ZMO1578 – Short-chain dehydrogenase/reductase SDR, Zymomonas mobilis

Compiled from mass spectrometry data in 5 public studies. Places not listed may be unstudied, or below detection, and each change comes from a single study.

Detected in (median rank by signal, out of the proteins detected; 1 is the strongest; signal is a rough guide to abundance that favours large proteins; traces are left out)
- cultured cells [no. 980 of 1600 (2 studies, 970 to 990)]

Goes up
- cell pellets of Zymomonas mobilis ZM4 expressing Caulobacter crescentus glycosyl hydrolase GH3 | cellobiose-adapted growth vs glucose growth | 3.2x (n=3)
- Zymomonas mobilis ZM4 cells grown in rich medium with glucose | aerobic vs anaerobic growth, rich medium, growth phase | 3.7x (n=3)
- Zymomonas mobilis ZM4 cells grown in rich medium with glucose | aerobic vs anaerobic growth, rich medium, stationary phase | 4.7x (n=3)
- Zymomonas mobilis ZM4 cultures grown anaerobically | 0.15 M isobutanol vs untreated minimal medium | 1.8x (n=4)